**Schizosaccharomyces pombe Heat shock protein homolog pss1 (pss1)**

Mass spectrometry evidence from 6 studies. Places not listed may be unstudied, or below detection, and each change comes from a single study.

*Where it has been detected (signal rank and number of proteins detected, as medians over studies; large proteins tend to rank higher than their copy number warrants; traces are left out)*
  cultured cells | rank 40 of 1800 (4 studies, 17 to 55)

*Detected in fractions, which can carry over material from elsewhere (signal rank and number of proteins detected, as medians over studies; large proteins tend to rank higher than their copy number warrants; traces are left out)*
  cultured cells, culture medium | rank 170 of 2800 (1 study)

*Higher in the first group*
  culture medium of Schizosaccharomyces pombe cells grown in defined synthetic medium for 12 h; phosphate starvation for 12 h vs phosphate-replete medium: 4.5-fold (n=3)

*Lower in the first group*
  Schizosaccharomyces pombe whole-cell lysates; phosphate-free medium for 8 h vs before starvation: 1.6-fold
  Schizosaccharomyces pombe whole-cell lysates; phosphate-free medium for 12 h vs before starvation: 1.6-fold
  Schizosaccharomyces pombe whole-cell lysates; phosphate-free medium for 24 h vs before starvation: 1.9-fold